**Defensin-like protein 192 (ATTI7) in Arabidopsis thaliana**

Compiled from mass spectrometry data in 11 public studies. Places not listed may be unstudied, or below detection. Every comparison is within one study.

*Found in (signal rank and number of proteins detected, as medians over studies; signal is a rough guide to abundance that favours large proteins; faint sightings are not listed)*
- dry seed  no. 60 of 2800 (1 study)
- seed  no. 320 of 4400 (2 studies, 29 to 610)
- leaf  no. 2000 of 3700 (1 study)

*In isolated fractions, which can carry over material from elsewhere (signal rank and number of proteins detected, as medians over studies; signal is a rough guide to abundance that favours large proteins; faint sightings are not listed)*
- germinating seed, heat-stable proteome  no. 6 of 490 (1 study)
- seed, heat-stable proteome  no. 11 of 250 (1 study)
- seed, polysomes  no. 51 of 5300 (1 study)
- seed, monosomes  no. 73 of 6300 (1 study)
- hypocotyl, cytosol  no. 53 of 1700 (1 study)
- seedling, heat-stable proteome  no. 36 of 650 (1 study)

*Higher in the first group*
- rof1 rof2 double mutant vs wild type, both at 22 °C — rof1 rof2 double mutant Arabidopsis thaliana seedlings vs wild-type Arabidopsis thaliana seedlings — 4.2× (n=3)
- rof1 rof2 double mutant vs wild type, both after heat acclimation at 37 °C — rof1 rof2 double mutant Arabidopsis thaliana seedlings vs wild-type Arabidopsis thaliana seedlings — 7.4× (n=3)
- lon1-1 mutant vs wild type Col-0 — 8-day-old dark-grown seedlings of Arabidopsis thaliana — 2.3× (n=3)

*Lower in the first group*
- imbibed (48 h) vs after-ripened seeds, monosomal fraction — seeds of Arabidopsis thaliana accession Cvi-0 — 3.2× (n=3)
- heterozygous uS10c deletion vs wild type — 3-day-old Arabidopsis thaliana seedlings — 2.6× (n=3)

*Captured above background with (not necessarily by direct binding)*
- ACINUS-TurboID vs TurboID-YFP control — streptavidin pull-downs from 10-day-old Arabidopsis thaliana seedlings — quantified only in ACINUS-TurboID (n=3)